# yfmQ Uncharacterized protein YfmQ, Bacillus subtilis [O06475]

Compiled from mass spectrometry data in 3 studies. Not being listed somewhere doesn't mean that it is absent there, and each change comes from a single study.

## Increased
* pellicle biofilm of Bacillus subtilis NCIB 3610 | 32 h vs 8 h of biofilm growth | 3.5-fold (n=3)

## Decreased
* Bacillus subtilis PY79 wild-type cells | 3% ethanol (60 min) vs untreated | 1.8-fold (n=3)
* Bacillus subtilis PY79 cells with clean deletion of rsbRA-rsbS and all other stressosome components | 3% ethanol (60 min) vs untreated, in stressosome deletion strain | 2.8-fold (n=3)
* Bacillus subtilis PY79 cells with stop codons in rsbRA and rsbS and deletion of other stressosome components | 3% ethanol (60 min) vs untreated, in rsbRA/rsbS stop-codon strain | 3.2-fold (n=3)
* Bacillus subtilis cultures grown in LB medium at 37 °C | 15 min at 54 °C vs before heat shock, wild type | 3.6-fold (n=3)
* Bacillus subtilis cultures grown in LB medium at 37 °C | 30 min at 54 °C vs before heat shock, wild type | 5.4-fold (n=3)
* Bacillus subtilis cultures grown in LB medium at 37 °C | 60 min at 54 °C vs before heat shock, wild type | 7.2-fold (n=3)
* Bacillus subtilis cultures grown in LB medium at 37 °C | 60 min at 54 °C vs before heat shock, ymcA deletion | 3.5-fold (n=3)
* Bacillus subtilis cultures grown in LB medium at 37 °C | ymcA deletion vs wild type, before heat shock | 2.3-fold (n=3)